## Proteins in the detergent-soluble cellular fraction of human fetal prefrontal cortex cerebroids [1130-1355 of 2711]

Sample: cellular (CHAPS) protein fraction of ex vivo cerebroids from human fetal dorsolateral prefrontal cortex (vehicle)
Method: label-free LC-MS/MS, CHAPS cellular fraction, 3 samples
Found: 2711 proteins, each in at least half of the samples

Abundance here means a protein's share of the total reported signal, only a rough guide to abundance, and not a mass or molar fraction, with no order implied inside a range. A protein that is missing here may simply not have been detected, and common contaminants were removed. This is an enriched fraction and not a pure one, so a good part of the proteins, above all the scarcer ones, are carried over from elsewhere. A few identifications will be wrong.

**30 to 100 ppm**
ABCF1 (ATP-binding cassette sub-family F member 1): known location: cytoplasm and nucleus; ACADM (Acyl-Coenzyme A dehydrogenase, C-4 to C-12 straight chain, isoform CRA_a); ACSL3 (Fatty acid CoA ligase Acsl3): known location: mitochondrion and peroxisome; ACTL6A (Actin-like protein 6A): known location: nucleus; ACTL6B (Actin-like protein 6B): known location: nucleus; ACTN1 (Alpha-actinin-1): known location: cytoplasm and cytoskeleton; ACTR10 (Actin-related protein 10): known location: cytoplasm and cytoskeleton; AGPAT1 (1-acyl-sn-glycerol-3-phosphate acyltransferase alpha): known location: endoplasmic reticulum; AHSA1 (Activator of 90 kDa heat shock protein ATPase homolog 1): known location: cytoplasm and cytosol; AK2 (Adenylate kinase 2, mitochondrial): known location: mitochondrion; ALDH3A2 (Aldehyde dehydrogenase family 3 member A2): known location: microsome membrane and endoplasmic reticulum; AMER2 (APC membrane recruitment protein 2): known location: cell membrane; ANKFY1 (Rabankyrin-5): known location: cytoplasm and endosome membrane; AP1B1 (AP-1 complex subunit beta-1): known location: Golgi and cytoplasmic vesicle; AP1M1 (AP-1 complex subunit mu-1): known location: Golgi and cytoplasmic vesicle; AP2S1 (AP complex subunit sigma); APP (Amyloid-beta precursor protein): known location: cell membrane and membrane; ARL6IP5 (PRA1 family protein 3): known location: endoplasmic reticulum and cell membrane; ATAD3A (ATPase family AAA domain-containing protein 3A); ATP1B2 (Sodium/potassium-transporting ATPase subunit beta-2): known location: cell membrane; ATP5ME (ATP synthase F(0) complex subunit e, mitochondrial): known location: mitochondrion; ATP5MK (ATP synthase F(0) complex subunit k, mitochondrial): known location: mitochondrion; ATP5PD (ATP synthase peripheral stalk subunit d, mitochondrial): known location: mitochondrion; ATP6V0A1 (V-type proton ATPase 116 kDa subunit a 1): known location: cytoplasmic vesicle and clathrin-coated vesicle membrane; ATP6V1D (V-type proton ATPase subunit D): known location: membrane and cytoplasmic vesicle; BACC1 (BPTF-associated chromatin complex component 1): known location: nucleus; BAG6 (Large proline-rich protein BAG6); BAX (Apoptosis regulator BAX): known location: mitochondrion and cytoplasm; BCAP31 (B-cell receptor-associated protein 31): known location: endoplasmic reticulum; BCL11B (B-cell lymphoma/leukemia 11B): known location: nucleus.
BLVRB (Flavin reductase (NADPH)): known location: cytoplasm; CAT (Catalase): known location: peroxisome; CCDC124 (Coiled-coil domain-containing protein 124): known location: cytoplasm and cytoskeleton; CCDC6 (Coiled-coil domain-containing protein 6): known location: cytoplasm and cytoskeleton; CDK5 (Cyclin-dependent kinase 5): known location: cytoplasm and nucleus; CELF1 (CUG triplet repeat, RNA binding protein 1, isoform CRA_c); CHMP5 (Charged multivesicular body protein 5): known location: cytoplasm and cytosol; CMAS (N-acylneuraminate cytidylyltransferase): known location: nucleus; CNOT1 (CCR4-NOT transcription complex subunit 1): known location: cytoplasm and p-body; COPS5 (COP9 signalosome complex subunit 5): known location: cytoplasm and cytosol; CPSF7 (Cleavage and polyadenylation specificity factor subunit 7): known location: nucleus and cytoplasm; CRK (Adapter molecule crk): known location: cytoplasm and cell membrane; CRYZ (Quinone oxidoreductase): known location: cytoplasm; CSDE1 (Cold shock domain-containing protein E1): known location: cytoplasm and stress granule; CSK (Tyrosine-protein kinase CSK): known location: cytoplasm and cell membrane; CSNK2A2 (Casein kinase II subunit alpha'): known location: nucleus and cytoplasm; CTBP2 (C-terminal-binding protein 2); CTNND2 (Catenin delta-2): known location: nucleus and cell junction; CYB5B (Cytochrome b5 type B): known location: mitochondrion; CZIB (CXXC motif containing zinc binding protein); DCTN3 (Dynactin subunit 3): known location: cytoplasm and cytoskeleton; DDX23 (Probable ATP-dependent RNA helicase DDX23): known location: nucleus and chromosome; DECR1 (2,4-dienoyl-CoA reductase [(3E)-enoyl-CoA-producing], mitochondrial): known location: mitochondrion; DHCR7 (7-dehydrocholesterol reductase): known location: endoplasmic reticulum; DKC1 (H/ACA ribonucleoprotein complex subunit DKC1): known location: nucleus and nucleolus; DNAJB1 (DnaJ homolog subfamily B member 1): known location: cytoplasm and nucleus; DSP (Desmoplakin): known location: cell junction and desmosome; EDC3 (Enhancer of mRNA-decapping protein 3): known location: cytoplasm and p-body; EIF3D (Eukaryotic translation initiation factor 3 subunit D): known location: cytoplasm; EIF5B (Eukaryotic translation initiation factor 5B).
EMD (Emerin): known location: nucleus; EPM2AIP1 (EPM2A-interacting protein 1): known location: endoplasmic reticulum; EPPK1 (Epiplakin): known location: cytoplasm and cytoskeleton; ERH (Enhancer of rudimentary homolog): known location: nucleus; ERP44 (Endoplasmic reticulum resident protein 44): known location: endoplasmic reticulum; EXOC1 (Exocyst complex component 1): known location: midbody and midbody ring; EXOC2 (Exocyst complex component 2): known location: midbody and midbody ring; EXOC4 (Exocyst complex component 4): known location: midbody and midbody ring; FKBP1A (Peptidyl-prolyl cis-trans isomerase FKBP1A): known location: cytoplasm and cytosol; FMNL2 (Formin-like protein 2): known location: cytoplasm; FN3K (Fructosamine-3-kinase); FSD1 (Fibronectin type III and SPRY domain-containing protein 1): known location: cytoplasm and cytoskeleton; FSD1L (FSD1-like protein); FTH1 (Ferritin heavy chain): known location: cytoplasm and lysosome; FXR2 (RNA-binding protein FXR2): known location: cytoplasm and cytoplasmic ribonucleoprotein granule; GABARAPL2 (Gamma-aminobutyric acid receptor-associated protein-like 2): known location: cytoplasmic vesicle and autophagosome; GCA (Grancalcin): known location: cytoplasm and cytoplasmic granule membrane; GCN1 (Stalled ribosome sensor GCN1): known location: cytoplasm; GDAP1L1 (Ganglioside-induced differentiation-associated protein 1-like 1); GNA11 (Guanine nucleotide-binding protein subunit alpha-11): known location: cell membrane and cytoplasm; GNA13 (Guanine nucleotide-binding protein subunit alpha-13): known location: cell membrane and melanosome; GNS (N-acetylglucosamine-6-sulfatase); GPHN (Gephyrin); GRIPAP1 (GRIP1-associated protein 1): known location: early endosome membrane and recycling endosome membrane; GRK2 (Beta-adrenergic receptor kinase 1): known location: cytoplasm and cell membrane; GSS (Glutathione synthetase); GSTM3 (Glutathione S-transferase Mu 3): known location: cytoplasm; GSTO1 (Glutathione S-transferase omega-1): known location: cytoplasm and cytosol; GTPBP1 (GTP-binding protein 1): known location: cytoplasm; HCFC1 (Host cell factor 1): known location: cytoplasm and nucleus.
HDGFL2 (Hepatoma-derived growth factor-related protein 2): known location: nucleus and cytoplasm; HGS (Hepatocyte growth factor-regulated tyrosine kinase substrate): known location: cytoplasm and early endosome membrane; HPX (Hemopexin): known location: secreted; IAH1 (Isoamyl acetate-hydrolyzing esterase 1 homolog); IST1 (IST1 homolog): known location: cytoplasmic vesicle and cytoplasm; JUP (Junction plakoglobin): known location: cell junction and adherens junction; KHDRBS3 (KH domain-containing, RNA-binding, signal transduction-associated protein 3): known location: nucleus; KIDINS220 (Kinase D-interacting substrate of 220 kDa): known location: membrane and late endosome; KLC2 (Kinesin light chain 2): known location: cytoplasm and cytoskeleton; KRAS (GTPase KRas): known location: cell membrane and endomembrane system; LAMTOR3 (Ragulator complex protein LAMTOR3): known location: late endosome membrane; LIN7C (Protein lin-7 homolog C): known location: cell membrane and basolateral cell membrane; LMNA (Prelamin-A/C): known location: nucleus and nucleoplasm; LSM2 (U6 snRNA-associated Sm-like protein LSm2): known location: nucleus; LSM7 (U6 snRNA-associated Sm-like protein LSm7): known location: nucleus; LYPLA2 (Acyl-protein thioesterase 2): known location: cytoplasm; MAP1S (Microtubule-associated protein 1S): known location: nucleus and cytoplasm; MAP2K2 (Dual specificity mitogen-activated protein kinase kinase 2): known location: cytoplasm and membrane; MAPRE3 (Microtubule-associated protein RP/EB family member 3): known location: cytoplasm and cytoskeleton; MCTS1 (Malignant T-cell-amplified sequence 1): known location: cytoplasm; MECP2 (Methyl-CpG-binding protein 2): known location: nucleus; MMUT (Methylmalonyl-CoA mutase, mitochondrial): known location: mitochondrion and cytoplasm; MPPED2 (Metallophosphoesterase MPPED2); MTAP (S-methyl-5'-thioadenosine phosphorylase); NAA10 (N-alpha-acetyltransferase 10): known location: cytoplasm and nucleus; NAA25 (N-alpha-acetyltransferase 25, NatB auxiliary subunit): known location: cytoplasm; NAE1 (NEDD8-activating enzyme E1 regulatory subunit): known location: cell membrane; NAPG (Gamma-soluble NSF attachment protein): known location: membrane and Golgi; NAXE (NAD(P)H-hydrate epimerase): known location: mitochondrion and secreted; NDUFA9 (NADH dehydrogenase [ubiquinone] 1 alpha subcomplex subunit 9, mitochondrial): known location: mitochondrion.
NDUFS3 (NADH dehydrogenase [ubiquinone] iron-sulfur protein 3, mitochondrial): known location: mitochondrion; NDUFV1 (NADH dehydrogenase [ubiquinone] flavoprotein 1, mitochondrial): known location: mitochondrion; NEFL (Neurofilament light polypeptide): known location: cell projection and axon; NEO1 (Neogenin): known location: cell membrane; NFIA (Nuclear factor 1); NFIX (Nuclear factor 1 X-type): known location: nucleus; NHLRC2 (NHL repeat-containing protein 2): known location: cytoplasm and cytosol; NIPSNAP2 (Protein NipSnap homolog 2): known location: mitochondrion; NRCAM (Neuronal cell adhesion molecule): known location: cell membrane and cell projection; NSDHL (Sterol-4-alpha-carboxylate 3-dehydrogenase, decarboxylating): known location: endoplasmic reticulum and lipid droplet; NUP93 (Nuclear pore complex protein Nup93): known location: nucleus and nuclear pore complex; OGT (UDP-N-acetylglucosamine--peptide N-acetylglucosaminyltransferase 110 kDa subunit): known location: nucleus and cytoplasm; OSBPL8 (Oxysterol-binding protein-related protein 8): known location: endoplasmic reticulum and nucleus; OXSR1 (Serine/threonine-protein kinase OSR1): known location: cytoplasm; PAXX (Protein PAXX): known location: nucleus and chromosome; PDCD6 (Programmed cell death protein 6): known location: endoplasmic reticulum and cytoplasmic vesicle; PDE6D (Retinal rod rhodopsin-sensitive cGMP 3',5'-cyclic phosphodiesterase subunit delta): known location: cytoplasm and cytosol; PDS5B (Sister chromatid cohesion protein PDS5 homolog B): known location: nucleus; PEDS1-UBE2V1 (HCG2044781); PFKP (ATP-dependent 6-phosphofructokinase, platelet type): known location: cytoplasm; PGM3 (Phosphoacetylglucosamine mutase); PICALM (Phosphatidylinositol-binding clathrin assembly protein): known location: cell membrane and membrane; PLIN3 (Perilipin-3): known location: lipid droplet and endosome membrane; PLXNA1 (Plexin-A1): known location: cell membrane; PLXNB2 (Plexin-B2): known location: cell membrane; PMVK (Phosphomevalonate kinase): known location: cytoplasm and cytosol; PNN (Pinin): known location: nucleus and cell junction; PPA2 (Inorganic pyrophosphatase 2, mitochondrial): known location: mitochondrion; PPM1A (Protein phosphatase 1A): known location: nucleus and cytoplasm; PPM1E (Protein phosphatase 1E): known location: nucleus and cytoplasm.
PPP1CA (Serine/threonine-protein phosphatase PP1-alpha catalytic subunit): known location: cytoplasm and nucleus; PPP1R9B (Neurabin-2): known location: cytoplasm and cytoskeleton; PPP3R1 (Calcineurin subunit B type 1); PPP5C (Serine/threonine-protein phosphatase 5): known location: nucleus and cytoplasm; PPT1 (Palmitoyl-protein thioesterase 1); PRDX4 (Peroxiredoxin-4): known location: cytoplasm and endoplasmic reticulum; PRKACA (cAMP-dependent protein kinase catalytic subunit alpha): known location: cytoplasm and cell membrane; PRKCI (Protein kinase C iota type): known location: cytoplasm and membrane; PRPF40A (Pre-mRNA-processing factor 40 homolog A): known location: nucleus; PSMB7 (Proteasome subunit beta type-7): known location: cytoplasm and nucleus; PSMD12 (26S proteasome non-ATPase regulatory subunit 12); PSMD8 (26S proteasome non-ATPase regulatory subunit 8); PYCR1 (Pyrroline-5-carboxylate reductase 1, mitochondrial): known location: mitochondrion; RAB1B (Ras-related protein Rab-1B): known location: cytoplasm and membrane; RAB5B (Ras-related protein Rab-5B): known location: cell membrane and early endosome membrane; RAP2A (Ras-related protein Rap-2a): known location: midbody and cell projection; RBM12 (RNA-binding protein 12): known location: nucleus; RBM4 (RNA-binding protein 4): known location: nucleus and nucleolus; RDH11 (Retinol dehydrogenase 11): known location: endoplasmic reticulum; RECQL (ATP-dependent DNA helicase Q1): known location: nucleus; RHOB (Rho-related GTP-binding protein RhoB): known location: late endosome membrane and cell membrane; RIC8A (Chaperone Ric-8A): known location: cytoplasm and cell cortex; RPA1 (Replication protein A 70 kDa DNA-binding subunit): known location: nucleus and pml body; RPL18A (Large ribosomal subunit protein eL20): known location: cytoplasm; RPL32 (60S ribosomal protein L32); RPRD1B (Regulation of nuclear pre-mRNA domain-containing protein 1B): known location: nucleus; RPS27 (Small ribosomal subunit protein eS27): known location: cytoplasm and nucleus; SCAMP1 (Secretory carrier-associated membrane protein 1): known location: Golgi and recycling endosome membrane; SCCPDH (Saccharopine dehydrogenase-like oxidoreductase); SCFD1 (Sec1 family domain-containing protein 1): known location: cytoplasm and endoplasmic reticulum.
SDCBP (Syndecan binding protein (Syntenin), isoform CRA_a); SEC13 (Protein SEC13 homolog): known location: cytoplasmic vesicle and copii-coated vesicle membrane; SEC24C (Protein transport protein Sec24C): known location: cytoplasmic vesicle and copii-coated vesicle membrane; SH3BGRL3 (SH3 domain-binding glutamic acid-rich-like protein 3): known location: cytoplasm and cytosol; SLC25A20 (Mitochondrial carnitine/acylcarnitine carrier protein): known location: mitochondrion; SLC7A5 (Large neutral amino acids transporter small subunit 1): known location: apical cell membrane and cell membrane; SNAP25 (Synaptosomal-associated protein 25): known location: cytoplasm and perinuclear region; SNX3 (Sorting nexin-3): known location: early endosome and cytoplasmic vesicle; SRP72 (Signal recognition particle subunit SRP72): known location: cytoplasm and endoplasmic reticulum; SRPK2 (SRSF protein kinase 2): known location: cytoplasm and nucleus; SSBP1 (Single-stranded DNA-binding protein, mitochondrial): known location: mitochondrion; STRN4 (Striatin-4): known location: cytoplasm; STT3B (Dolichyl-diphosphooligosaccharide--protein glycosyltransferase subunit STT3B): known location: endoplasmic reticulum; SUGT1 (Protein SGT1 homolog): known location: cytoplasm and nucleus; SUMO1 (Small ubiquitin-related modifier 1); SUN2 (SUN domain-containing protein 2): known location: nucleus and endosome membrane; TERF2IP (Telomeric repeat-binding factor 2-interacting protein 1): known location: nucleus and cytoplasm; TFAM (Transcription factor A, mitochondrial): known location: mitochondrion; TFCP2 (Alpha-globin transcription factor CP2): known location: nucleus; TLN2 (Talin-2): known location: cytoplasm and cell junction; TMED7 (Transmembrane emp24 domain-containing protein 7): known location: endoplasmic reticulum and Golgi; TMED9 (Transmembrane emp24 domain-containing protein 9): known location: endoplasmic reticulum and Golgi; TMX1 (Thioredoxin-related transmembrane protein 1): known location: endoplasmic reticulum and mitochondrion; TPD52L2 (Tumor protein D54); TXNDC12 (Thioredoxin domain-containing protein 12): known location: endoplasmic reticulum; TXNDC5 (Thioredoxin domain-containing protein 5): known location: endoplasmic reticulum; UBE2D3 (Ubiquitin-conjugating enzyme E2 D3): known location: cell membrane and endosome membrane; UBE2K (Ubiquitin-conjugating enzyme E2 K): known location: cytoplasm; UBE2M (NEDD8-conjugating enzyme Ubc12); UBE2O ((E3-independent) E2 ubiquitin-conjugating enzyme): known location: cytoplasm and nucleus.
UBR4 (E3 ubiquitin-protein ligase UBR4): known location: cytoplasm and cytoskeleton; USP10 (Ubiquitin carboxyl-terminal hydrolase 10): known location: cytoplasm and nucleus; USP39 (Ubiquitin carboxyl-terminal hydrolase 39): known location: nucleus; USP9X (Ubiquitin carboxyl-terminal hydrolase 9X): known location: cytoplasm and cytosol; VAPB (Vesicle-associated membrane protein-associated protein B/C): known location: endoplasmic reticulum; VPS33B (Vacuolar protein sorting-associated protein 33B): known location: late endosome membrane and lysosome; VPS4A (Vacuolar protein sorting-associated protein 4A): known location: late endosome membrane and midbody; VPS53 (Vacuolar protein sorting-associated protein 53 homolog): known location: Golgi and endosome membrane; WASF1 (Actin-binding protein WASF1): known location: cytoplasm and cytoskeleton; WDR47 (WD repeat-containing protein 47): known location: cytoplasm and cytoskeleton; WDR77 (Methylosome protein WDR77): known location: nucleus and cytoplasm; XPNPEP1 (Xaa-Pro aminopeptidase 1): known location: cytoplasm and cytosol; XPO7 (Exportin-7); XRN2 (5'-3' exoribonuclease 2): known location: nucleus and nucleolus; YKT6 (Synaptobrevin homolog YKT6): known location: cytoplasm and cytosol; YLPM1 (YLP motif-containing protein 1): known location: nucleus.